Title: Protein abundance in human MOLT4 T-cell leukemia cells treated with DMSO vehicle (1 to 437 of 6122)

MOLT4 is a cell line derived from human T-cell acute lymphoblastic leukemia. These cells received only the DMSO solvent. They served as the control in a study of a PROTAC-like conjugate. The conjugate links the natural product piperlongumine, which covalently recruits an E3 ubiquitin ligase, to the CDK9 inhibitor SNS-032, so that CDK9 is marked for proteasomal degradation. Total protein from whole cell pellets was digested and measured with isobaric tags.

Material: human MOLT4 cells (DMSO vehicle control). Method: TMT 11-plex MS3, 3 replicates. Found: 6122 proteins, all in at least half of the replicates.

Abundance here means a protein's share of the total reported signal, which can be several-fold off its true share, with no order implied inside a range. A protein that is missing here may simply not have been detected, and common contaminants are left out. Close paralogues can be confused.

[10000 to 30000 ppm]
gene,accession,protein
ACTG1,P63261,"Actin, cytoplasmic 2"
ENO1,P06733,Alpha-enolase
GAPDH,P04406,Glyceraldehyde-3-phosphate dehydrogenase
H1-4,P10412,Histone H1.4
H2BC4/H2BC12/H2BC12L/…,P62807,Histone H2B type 1-C/E/F/G/I
H4C1,P62805,Histone H4
TUBA1B,P68363,Tubulin alpha-1B chain
TUBB,P07437,Tubulin beta chain

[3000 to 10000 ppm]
symbol,accession,protein_name
ALDOA,P04075,Fructose-bisphosphate aldolase A
CFL1,P23528,Cofilin-1
EEF1A1/EEF1A1P5,P68104,Elongation factor 1-alpha 1
EEF2,P13639,Elongation factor 2
GPI,P06744,Glucose-6-phosphate isomerase
H1-5,P16401,Histone H1.5
H2AC11/H2AC14/H2AJ/…,P0C0S8,Histone H2A type 1
H2AX/H2AC1,P16104,Histone H2AX
H3C1/H3-4,P68431,Histone H3.1
HSP90AB1,P08238,Heat shock protein HSP 90-beta
HSPA8,P11142,Heat shock cognate 71 kDa protein
HSPD1,P10809,"60 kDa heat shock protein, mitochondrial"
LCP1,P13796,Plastin-2
LDHA,P00338,L-lactate dehydrogenase A chain
LDHB,P07195,L-lactate dehydrogenase B chain
MSN,P26038,Moesin
MYH9,P35579,Myosin-9
NCL,P19338,Nucleolin
NPM1,P06748,Nucleophosmin
PFN1,P07737,Profilin-1
PGK1,P00558,Phosphoglycerate kinase 1
PKM,P14618,Pyruvate kinase PKM
PPIA,P62937,Peptidyl-prolyl cis-trans isomerase A
PRKDC,P78527,DNA-dependent protein kinase catalytic subunit
SPTAN1,Q13813,"Spectrin alpha chain, non-erythrocytic 1"
STMN1,P16949,Stathmin
VIM,P08670,Vimentin
XRCC6,P12956,X-ray repair cross-complementing protein 6

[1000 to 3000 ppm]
gene_name,protein_id,protein_name
AARS1,P49588,"Alanine--tRNA ligase, cytoplasmic"
ACLY,P53396,ATP-citrate synthase
ADA,P00813,Adenosine deaminase
AHCY,P23526,Adenosylhomocysteinase
ANP32A,P39687,Acidic leucine-rich nuclear phosphoprotein 32 family member A
ANXA1,P04083,Annexin A1
ANXA6,P08133,Annexin A6
ARHGDIB,P52566,Rho GDP-dissociation inhibitor 2
ATP5F1A,P25705,"ATP synthase F(1) complex subunit alpha, mitochondrial"
ATP5F1B,P06576,"ATP synthase F(1) complex subunit beta, mitochondrial"
CALM3/CALM2/CALM1,P0DP25,Calmodulin-3
CALR,P27797,Calreticulin
CAND1,Q86VP6,Cullin-associated NEDD8-dissociated protein 1
CANX,P27824,Calnexin
CAP1,Q01518,Adenylyl cyclase-associated protein 1
CCT2,P78371,T-complex protein 1 subunit beta
CCT3,P49368,T-complex protein 1 subunit gamma
CCT4,P50991,T-complex protein 1 subunit delta
CCT5,P48643,T-complex protein 1 subunit epsilon
CCT6A,P40227,T-complex protein 1 subunit zeta
CCT7,Q99832,T-complex protein 1 subunit eta
CCT8,P50990,T-complex protein 1 subunit theta
CLTC,Q00610,Clathrin heavy chain 1
CSE1L,P55060,Exportin-2
DDX17,Q92841,Probable ATP-dependent RNA helicase DDX17
DDX5,P17844,Probable ATP-dependent RNA helicase DDX5
DHX9,Q08211,ATP-dependent RNA helicase A
DYNC1H1,Q14204,Cytoplasmic dynein 1 heavy chain 1
EEF1G,P26641,Elongation factor 1-gamma
EIF4A1,P60842,Eukaryotic initiation factor 4A-I
FASN,P49327,Fatty acid synthase
FLNA,P21333,Filamin-A
FLNB,O75369,Filamin-B
GDI2,P50395,Rab GDP dissociation inhibitor beta
GSTP1,P09211,Glutathione S-transferase P
H2AZ2/H2AZ1,Q71UI9,Histone H2A.V
HMGB1/HMGB1P1,P09429,High mobility group protein B1
HNRNPA0,Q13151,Heterogeneous nuclear ribonucleoprotein A0
HNRNPA2B1,P22626,Heterogeneous nuclear ribonucleoproteins A2/B1
HNRNPC,P07910,Heterogeneous nuclear ribonucleoproteins C1/C2
HNRNPD,Q14103,Heterogeneous nuclear ribonucleoprotein D0
HNRNPK,P61978,Heterogeneous nuclear ribonucleoprotein K
HNRNPM,P52272,Heterogeneous nuclear ribonucleoprotein M
HNRNPR,O43390,Heterogeneous nuclear ribonucleoprotein R
HNRNPU,Q00839,Heterogeneous nuclear ribonucleoprotein U
HSP90AA1,P07900,Heat shock protein HSP 90-alpha
HSP90B1,P14625,Endoplasmin
HSPA4,P34932,Heat shock 70 kDa protein 4
HSPA5,P11021,Endoplasmic reticulum chaperone BiP
HSPA9,P38646,"Stress-70 protein, mitochondrial"
HSPE1,P61604,"10 kDa heat shock protein, mitochondrial"
IDH2,P48735,"Isocitrate dehydrogenase [NADP], mitochondrial"
ILF3,Q12906,Interleukin enhancer-binding factor 3
IQGAP1,P46940,Ras GTPase-activating-like protein IQGAP1
KPNB1,Q14974,Importin subunit beta-1
LMNB1,P20700,Lamin-B1
LRPPRC,P42704,"Leucine-rich PPR motif-containing protein, mitochondrial"
MCM2,P49736,DNA replication licensing factor MCM2
MCM3,P25205,DNA replication licensing factor MCM3
MCM4,P33991,DNA replication licensing factor MCM4
MCM5,P33992,DNA replication licensing factor MCM5
MCM6,Q14566,DNA replication licensing factor MCM6
MCM7,P33993,DNA replication licensing factor MCM7
MDH2,P40926,"Malate dehydrogenase, mitochondrial"
MKI67,P46013,Proliferation marker protein Ki-67
MTHFD1,P11586,"C-1-tetrahydrofolate synthase, cytoplasmic"
MYH10,P35580,Myosin-10
MYL6,P60660,Myosin light polypeptide 6
NASP,P49321,Nuclear autoantigenic sperm protein
NME2,P22392,Nucleoside diphosphate kinase B
NONO,Q15233,Non-POU domain-containing octamer-binding protein
NUDC,Q9Y266,Nuclear migration protein nudC
NUMA1,Q14980,Nuclear mitotic apparatus protein 1
P4HB,P07237,Protein disulfide-isomerase
PA2G4,Q9UQ80,Proliferation-associated protein 2G4
PABPC1/PABPC3,P11940,Polyadenylate-binding protein 1
PAICS,P22234,Bifunctional phosphoribosylaminoimidazole carboxylase/phosphoribosylaminoimidazole succinocarboxamide synthetase
PARP1,P09874,Poly [ADP-ribose] polymerase 1
PCNA,P12004,Proliferating cell nuclear antigen
PDIA3,P30101,Protein disulfide-isomerase A3
PDIA4,P13667,Protein disulfide-isomerase A4
PGAM1,P18669,Phosphoglycerate mutase 1
PHGDH,O43175,D-3-phosphoglycerate dehydrogenase
PRDX1,Q06830,Peroxiredoxin-1
PRPF8,Q6P2Q9,Pre-mRNA-processing-splicing factor 8
PSME1,Q06323,Proteasome activator complex subunit 1
PTBP1,P26599,Polypyrimidine tract-binding protein 1
PTMA,P06454,Prothymosin alpha
RAN,P62826,GTP-binding nuclear protein Ran
RPL13A,P40429,Large ribosomal subunit protein uL13
RPL31,P62899,Large ribosomal subunit protein eL31
RPL4,P36578,Large ribosomal subunit protein uL4
RPL7A,P62424,Large ribosomal subunit protein eL8
RPLP0/RPLP0P6,P05388,Large ribosomal subunit protein uL10
RPS10-NUDT3,A0A1W2PQS6,Small ribosomal subunit protein eS10
RPS2,P15880,Small ribosomal subunit protein uS5
RPS27A/UBC,P62979,Ubiquitin-ribosomal protein eS31 fusion protein
RPS3,P23396,Small ribosomal subunit protein uS3
RPS3A,P61247,Small ribosomal subunit protein eS1
RPS5,P46782,Small ribosomal subunit protein uS7
RPS7,P62081,Small ribosomal subunit protein eS7
SFPQ,P23246,"Splicing factor, proline- and glutamine-rich"
SLC25A5,P05141,ADP/ATP translocase 2
SMC1A,Q14683,Structural maintenance of chromosomes protein 1A
SND1,Q7KZF4,Staphylococcal nuclease domain-containing protein 1
SNRNP200,O75643,U5 small nuclear ribonucleoprotein 200 kDa helicase
SPTBN1,Q01082,"Spectrin beta chain, non-erythrocytic 1"
SSB,P05455,Lupus La protein
STIP1,P31948,Stress-induced-phosphoprotein 1
SUMO2,P61956,Small ubiquitin-related modifier 2
TCP1,P17987,T-complex protein 1 subunit alpha
TKT,P29401,Transketolase
TLN1,Q9Y490,Talin-1
TOP1,P11387,DNA topoisomerase 1
TOP2A,P11388,DNA topoisomerase 2-alpha
TPI1,P60174,Triosephosphate isomerase
TPM3,A0A087WWU8,Tropomyosin 3
TPR,P12270,Nucleoprotein TPR
TRIM28,Q13263,Transcription intermediary factor 1-beta
TUBB4B,P68371,Tubulin beta-4B chain
TXN,P10599,Thioredoxin
UBA1,P22314,Ubiquitin-like modifier-activating enzyme 1
VCP,P55072,Transitional endoplasmic reticulum ATPase
VDAC1,P21796,Non-selective voltage-gated ion channel VDAC1
XRCC5,P13010,X-ray repair cross-complementing protein 5
YWHAE,P62258,14-3-3 protein epsilon
YWHAZ,P63104,14-3-3 protein zeta/delta

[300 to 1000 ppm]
symbol,protein_id,name
ABCE1,P61221,ATP-binding cassette sub-family E member 1
ACAT2,Q9BWD1,"Acetyl-CoA acetyltransferase, cytosolic"
ACIN1,Q9UKV3,Apoptotic chromatin condensation inducer in the nucleus
ACTA1/ACTC1/ACTA2/…,P68133,"Actin, alpha skeletal muscle"
ACTN4,O43707,Alpha-actinin-4
ADH5,P11766,Alcohol dehydrogenase class-3
AK2,P54819,"Adenylate kinase 2, mitochondrial"
AKR1B1,P15121,Aldo-keto reductase family 1 member B1
ALDOC,P09972,Fructose-bisphosphate aldolase C
ANP32B,Q92688,Acidic leucine-rich nuclear phosphoprotein 32 family member B
ANP32E,Q9BTT0,Acidic leucine-rich nuclear phosphoprotein 32 family member E
ANXA5,P08758,Annexin A5
APEX1,P27695,DNA repair nuclease/redox regulator APEX1
API5,Q9BZZ5,Apoptosis inhibitor 5
ARF1/ARF3,P84077,ADP-ribosylation factor 1
ATIC,P31939,Bifunctional purine biosynthesis protein ATIC
ATP5F1C,P36542,"ATP synthase F(1) complex subunit gamma, mitochondrial"
ATP5PD,O75947,"ATP synthase peripheral stalk subunit d, mitochondrial"
BZW1,Q7L1Q6,eIF5-mimic protein 2
C1QBP,Q07021,"Complement component 1 Q subcomponent-binding protein, mitochondrial"
CACYBP,Q9HB71,Calcyclin-binding protein
CAD,P27708,Multifunctional protein CAD
CBX3,Q13185,Chromobox protein homolog 3
CCAR2,Q8N163,Cell cycle and apoptosis regulator protein 2
CDC42,P60953,Cell division control protein 42 homolog
CDK6,Q00534,Cyclin-dependent kinase 6
CHD4,Q14839,Chromodomain-helicase-DNA-binding protein 4
CKAP5,Q14008,Cytoskeleton-associated protein 5
CLIC1,O00299,Chloride intracellular channel protein 1
COPA,P53621,Coatomer subunit alpha
CORO1A,P31146,Coronin-1A
CPNE1,Q99829,Copine-1
CSDE1,O75534,Cold shock domain-containing protein E1
CTPS1,P17812,CTP synthase 1
DARS1,P14868,"Aspartate--tRNA ligase, cytoplasmic"
DDB1,Q16531,DNA damage-binding protein 1
DDX1,Q92499,ATP-dependent RNA helicase DDX1
DDX18,Q9NVP1,ATP-dependent RNA helicase DDX18
DDX21,Q9NR30,Nucleolar RNA helicase 2
DDX39A,O00148,ATP-dependent RNA helicase DDX39A
DDX3X,O00571,ATP-dependent RNA helicase DDX3X
DDX46,A0A0C4DG89,Probable ATP-dependent RNA helicase DDX46
DEK,P35659,Protein DEK
DHX15,O43143,ATP-dependent RNA helicase DHX15
DIAPH1,O60610,Protein diaphanous homolog 1
DLD,P09622,"Dihydrolipoyl dehydrogenase, mitochondrial"
DPYSL2,Q16555,Dihydropyrimidinase-related protein 2
DUT,P33316,"Deoxyuridine 5'-triphosphate nucleotidohydrolase, mitochondrial"
ECH1,Q13011,"Delta(3,5)-Delta(2,4)-dienoyl-CoA isomerase, mitochondrial"
EEF1B2,P24534,Elongation factor 1-beta
EFTUD2,Q15029,116 kDa U5 small nuclear ribonucleoprotein component
EIF2S3/EIF2S3B,P41091,Eukaryotic translation initiation factor 2 subunit 3
EIF3A,Q14152,Eukaryotic translation initiation factor 3 subunit A
EIF3B,P55884,Eukaryotic translation initiation factor 3 subunit B
EIF3L,Q9Y262,Eukaryotic translation initiation factor 3 subunit L
EIF4A3,P38919,Eukaryotic initiation factor 4A-III
EIF4G1,Q04637,Eukaryotic translation initiation factor 4 gamma 1
EIF4G2,P78344,Eukaryotic translation initiation factor 4 gamma 2
EIF5B,O60841,Eukaryotic translation initiation factor 5B
EPB41L2,O43491,Band 4.1-like protein 2
EPRS1,P07814,Bifunctional glutamate/proline--tRNA ligase
ESD,P10768,S-formylglutathione hydrolase
EZR,P15311,Ezrin
FABP5,Q01469,Fatty acid-binding protein 5
FARSB,Q9NSD9,Phenylalanine--tRNA ligase beta subunit
FBL,P22087,rRNA 2'-O-methyltransferase fibrillarin
FEN1,P39748,Flap endonuclease 1
FH,P07954,"Fumarate hydratase, mitochondrial"
FKBP4,Q02790,Peptidyl-prolyl cis-trans isomerase FKBP4
FKBP5,Q13451,Peptidyl-prolyl cis-trans isomerase FKBP5
FUBP1,Q96AE4,Far upstream element-binding protein 1
G3BP1,Q13283,Ras GTPase-activating protein-binding protein 1
GANAB,Q14697,Neutral alpha-glucosidase AB
GARS1,P41250,Glycine--tRNA ligase
GART,P22102,Trifunctional purine biosynthetic protein adenosine-3
GCN1,Q92616,Stalled ribosome sensor GCN1
GLOD4,F6TLX2,
GMPS,P49915,GMP synthase [glutamine-hydrolyzing]
GOT2,P00505,"Aspartate aminotransferase, mitochondrial"
GSTO1,P78417,Glutathione S-transferase omega-1
GTF2I,P78347,General transcription factor II-I
H1-3,P16402,Histone H1.3
H2BC21/H2BC11/H2BC3/…,Q16778,Histone H2B type 2-E
HADH,Q16836,"Hydroxyacyl-coenzyme A dehydrogenase, mitochondrial"
HADHA,P40939,"Trifunctional enzyme subunit alpha, mitochondrial"
HCFC1,A6NEM2,Host cell factor 1
HDGF,P51858,Hepatoma-derived growth factor
HMGB2,P26583,High mobility group protein B2
HMGN1,P05114,Non-histone chromosomal protein HMG-14
HNRNPA1/HNRNPA1L2/HNRNPA1L3,P09651,Heterogeneous nuclear ribonucleoprotein A1
HNRNPAB,Q99729,Heterogeneous nuclear ribonucleoprotein A/B
HNRNPDL,O14979,Heterogeneous nuclear ribonucleoprotein D-like
HNRNPF,P52597,Heterogeneous nuclear ribonucleoprotein F
HNRNPH1,P31943,Heterogeneous nuclear ribonucleoprotein H
HNRNPH3,P31942,Heterogeneous nuclear ribonucleoprotein H3
HNRNPL,P14866,Heterogeneous nuclear ribonucleoprotein L
HNRNPUL2,Q1KMD3,Heterogeneous nuclear ribonucleoprotein U-like protein 2
HP1BP3,Q5SSJ5,Heterochromatin protein 1-binding protein 3
HPRT1,P00492,Hypoxanthine-guanine phosphoribosyltransferase
HSPA1A/HSPA1B,P0DMV8,Heat shock 70 kDa protein 1A
HSPH1,Q92598,Heat shock protein 105 kDa
HYOU1,Q9Y4L1,Hypoxia up-regulated protein 1
IARS1,P41252,"Isoleucine--tRNA ligase, cytoplasmic"
IFI16,Q16666,Gamma-interferon-inducible protein 16
ILF2,Q12905,Interleukin enhancer-binding factor 2
IMMT,Q16891,MICOS complex subunit MIC60
IMPDH2,P12268,Inosine-5'-monophosphate dehydrogenase 2
IPO5,O00410,Importin-5
KARS1,Q15046,Lysine--tRNA ligase
KHSRP,Q92945,Far upstream element-binding protein 2
KTN1,Q86UP2,Kinectin
LAP3,P28838,Cytosol aminopeptidase
LARS1,Q9P2J5,"Leucine--tRNA ligase, cytoplasmic"
LONP1,P36776,"Lon protease homolog, mitochondrial"
LTA4H,P09960,Leukotriene A-4 hydrolase
LUC7L2,Q9Y383,Putative RNA-binding protein Luc7-like 2
MACROH2A1,O75367,Core histone macro-H2A.1
MAP4,P27816,Microtubule-associated protein 4
MAPRE1,Q15691,Microtubule-associated protein RP/EB family member 1
MAT2A,P31153,S-adenosylmethionine synthase isoform type-2
MATR3,P43243,Matrin-3
MDH1,P40925,"Malate dehydrogenase, cytoplasmic"
MSH6,P52701,DNA mismatch repair protein Msh6
MYL12B/MYL12A/MYL9,O14950,Myosin regulatory light chain 12B
NAA15,Q9BXJ9,"N-alpha-acetyltransferase 15, NatA auxiliary subunit"
NACA,E9PAV3,"Nascent polypeptide-associated complex subunit alpha, muscle-specific form"
NAP1L1,P55209,Nucleosome assembly protein 1-like 1
NAP1L4,Q99733,Nucleosome assembly protein 1-like 4
NNT,Q13423,"NAD(P) transhydrogenase, mitochondrial"
NOLC1,Q14978,Nucleolar and coiled-body phosphoprotein 1
NOP56,O00567,Nucleolar protein 56
NOP58,Q9Y2X3,Nucleolar protein 58
NPEPPS,P55786,Puromycin-sensitive aminopeptidase
NUP93,Q8N1F7,Nuclear pore complex protein Nup93
OLA1,Q9NTK5,Obg-like ATPase 1
PAK2,Q13177,Serine/threonine-protein kinase PAK 2
PARK7,Q99497,Parkinson disease protein 7
PCBP2,Q15366,Poly(rC)-binding protein 2
PDAP1,Q13442,28 kDa heat- and acid-stable phosphoprotein
PDCD6IP,Q8WUM4,Programmed cell death 6-interacting protein
PDS5A,Q29RF7,Sister chromatid cohesion protein PDS5 homolog A
PEBP1,P30086,Phosphatidylethanolamine-binding protein 1
PFKP,Q01813,"ATP-dependent 6-phosphofructokinase, platelet type"
PGD,P52209,"6-phosphogluconate dehydrogenase, decarboxylating"
PHB1,P35232,Prohibitin 1
PHB2,Q99623,Prohibitin-2
PLIN3,O60664,Perilipin-3
PNN,Q9H307,Pinin
PPA1,Q15181,Inorganic pyrophosphatase
PPP1CA,P62136,Serine/threonine-protein phosphatase PP1-alpha catalytic subunit
PPP2R1A,P30153,Serine/threonine-protein phosphatase 2A 65 kDa regulatory subunit A alpha isoform
PRDX2,P32119,Peroxiredoxin-2
PRDX6,P30041,Peroxiredoxin-6
PRMT1,Q99873,Protein arginine N-methyltransferase 1
PSIP1,O75475,PC4 and SFRS1-interacting protein
PSMA1,P25786,Proteasome subunit alpha type-1
PSMA3,P25788,Proteasome subunit alpha type-3
PSMC2,P35998,26S proteasome regulatory subunit 7
PSMC3,R4GNH3,26S proteasome regulatory subunit 6A
PSMC4,P43686,26S proteasome regulatory subunit 6B
PSMC6,P62333,26S proteasome regulatory subunit 10B
PSMD1,Q99460,26S proteasome non-ATPase regulatory subunit 1
PSMD11,O00231,26S proteasome non-ATPase regulatory subunit 11
PSMD13,Q9UNM6,26S proteasome non-ATPase regulatory subunit 13
PSMD2,Q13200,26S proteasome non-ATPase regulatory subunit 2
PSMD3,O43242,26S proteasome non-ATPase regulatory subunit 3
PSME2,Q9UL46,Proteasome activator complex subunit 2
PTGES3,Q15185,Prostaglandin E synthase 3
PUF60,Q9UHX1,Poly(U)-binding-splicing factor PUF60
RAB1A,P62820,Ras-related protein Rab-1A
RAB7A,P51149,Ras-related protein Rab-7a
RACK1,P63244,Small ribosomal subunit protein RACK1
RALY,Q9UKM9,RNA-binding protein Raly
RANBP1,F6WQW2,Ran-specific GTPase-activating protein
RANBP2,P49792,E3 SUMO-protein ligase RanBP2
RAP1B/RAP1BL,P61224,Ras-related protein Rap-1b
RAP1GDS1,P52306,Rap1 GTPase-GDP dissociation stimulator 1
RB1,P06400,Retinoblastoma-associated protein
RBBP4,Q09028,Histone-binding protein RBBP4
RBMX,P38159,"RNA-binding motif protein, X chromosome"
RCC2,Q9P258,Protein RCC2
RHOA,P61586,Transforming protein RhoA
RNF213,Q63HN8,E3 ubiquitin-protein ligase RNF213
RPL10,P27635,Large ribosomal subunit protein uL16
RPL10A,P62906,Large ribosomal subunit protein uL1
RPL11,P62913,Large ribosomal subunit protein uL5
RPL12,P30050,Large ribosomal subunit protein uL11
RPL13,P26373,Large ribosomal subunit protein eL13
RPL17,P18621,Large ribosomal subunit protein uL22
RPL18,Q07020,Large ribosomal subunit protein eL18
RPL18A,Q02543,Large ribosomal subunit protein eL20
RPL23,P62829,Large ribosomal subunit protein uL14
RPL23A,P62750,Large ribosomal subunit protein uL23
RPL24,P83731,Large ribosomal subunit protein eL24
RPL28,P46779,Large ribosomal subunit protein eL28
RPL3,P39023,Large ribosomal subunit protein uL3
RPL30,P62888,Large ribosomal subunit protein eL30
RPL5,P46777,Large ribosomal subunit protein uL18
RPL6,Q02878,Large ribosomal subunit protein eL6
RPL7,P18124,Large ribosomal subunit protein uL30
RPL9,P32969,Large ribosomal subunit protein uL6
RPLP1,P05386,Large ribosomal subunit protein P1
RPLP2,P05387,Large ribosomal subunit protein P2
RPN1,P04843,Dolichyl-diphosphooligosaccharide--protein glycosyltransferase subunit 1
RPS11,P62280,Small ribosomal subunit protein uS17
RPS12,P25398,Small ribosomal subunit protein eS12
RPS13,P62277,Small ribosomal subunit protein uS15
RPS16,P62249,Small ribosomal subunit protein uS9
RPS17,P08708,Small ribosomal subunit protein eS17
RPS19,P39019,Small ribosomal subunit protein eS19
RPS23,P62266,Small ribosomal subunit protein uS12
RPS24,P62847,Small ribosomal subunit protein eS24
RPS25,P62851,Small ribosomal subunit protein eS25
RPS4X,P62701,"Small ribosomal subunit protein eS4, X isoform"
RPS6,P62753,Small ribosomal subunit protein eS6
RPS8,P62241,Small ribosomal subunit protein eS8
RPS9,P46781,Small ribosomal subunit protein uS4
RPSA,P08865,Small ribosomal subunit protein uS2
RRM1,P23921,Ribonucleoside-diphosphate reductase large subunit
RTCB,Q9Y3I0,RNA-splicing ligase RtcB homolog
RTRAF,Q9Y224,"RNA transcription, translation and transport factor protein"
RUVBL1,Q9Y265,RuvB-like 1
RUVBL2,Q9Y230,RuvB-like 2
SAFB,Q15424,Scaffold attachment factor B1
SEPTIN9,Q9UHD8,Septin-9
SERBP1,Q8NC51,SERPINE1 mRNA-binding protein 1
SET/SETSIP,Q01105,Protein SET
SF3A1,Q15459,Splicing factor 3A subunit 1
SF3B1,O75533,Splicing factor 3B subunit 1
SF3B2,Q13435,Splicing factor 3B subunit 2
SF3B3,Q15393,Splicing factor 3B subunit 3
SHMT2,P34897,"Serine hydroxymethyltransferase, mitochondrial"
SMARCA5,O60264,SWI/SNF-related matrix-associated actin-dependent regulator of chromatin subfamily A member 5
SMC2,O95347,Structural maintenance of chromosomes protein 2
SMC3,Q9UQE7,Structural maintenance of chromosomes protein 3
SMC4,Q9NTJ3,Structural maintenance of chromosomes protein 4
SNRPD2,P62316,Small nuclear ribonucleoprotein Sm D2
SOD1,P00441,Superoxide dismutase [Cu-Zn]
SRP14,P37108,Signal recognition particle 14 kDa protein
SRRM2,Q9UQ35,Serine/arginine repetitive matrix protein 2
SRRT,Q9BXP5,Serrate RNA effector molecule homolog
SRSF1,Q07955,Serine/arginine-rich splicing factor 1
SSBP1,Q04837,"Single-stranded DNA-binding protein, mitochondrial"
SSRP1,Q08945,FACT complex subunit SSRP1
ST13/ST13P5/ST13P4,P50502,Hsc70-interacting protein
SUB1,P53999,Activated RNA polymerase II transcriptional coactivator p15
SUPT16H,Q9Y5B9,FACT complex subunit SPT16
SYNCRIP,O60506,Heterogeneous nuclear ribonucleoprotein Q
TAF15,Q92804,TATA-binding protein-associated factor 2N
TAGLN2,P37802,Transgelin-2
TALDO1,P37837,Transaldolase
TARDBP,Q13148,TAR DNA-binding protein 43
TARS1,P26639,"Threonine--tRNA ligase 1, cytoplasmic"
TBCA,O75347,Tubulin-specific chaperone A
TCOF1,Q13428,Treacle protein
TFRC,P02786,Transferrin receptor protein 1
THEMIS,Q8N1K5,Protein THEMIS
TMPO,P42166,"Lamina-associated polypeptide 2, isoform alpha"
TOP2B,Q02880,DNA topoisomerase 2-beta
TPM4,P67936,Tropomyosin alpha-4 chain
TPP2,P29144,Tripeptidyl-peptidase 2
TUFM,P49411,"Elongation factor Tu, mitochondrial"
UBA6,A0AVT1,Ubiquitin-like modifier-activating enzyme 6
UBE2I,P63279,SUMO-conjugating enzyme UBC9
UBE2N,P61088,Ubiquitin-conjugating enzyme E2 N
UPF1,Q92900,Regulator of nonsense transcripts 1
USP7,Q93009,Ubiquitin carboxyl-terminal hydrolase 7
WDR1,O75083,WD repeat-containing protein 1
XPO1,O14980,Exportin-1
YARS1,P54577,"Tyrosine--tRNA ligase, cytoplasmic"
YWHAB,P31946,14-3-3 protein beta/alpha
YWHAG,P61981,14-3-3 protein gamma
YWHAQ,P27348,14-3-3 protein theta
ZAP70,P43403,Tyrosine-protein kinase ZAP-70

Core histones lead the list, followed by actin, tubulins and glycolytic enzymes such as GAPDH, enolase, phosphoglycerate kinase and lactate dehydrogenase, as expected for a whole-cell lysate. The leukocyte actin-bundling protein plastin-2 and the proliferation markers stathmin, PCNA and Ki-67 rank high, which fits a rapidly dividing lymphoid leukemia line. Values are each protein's share of the total measured intensity, not absolute amounts.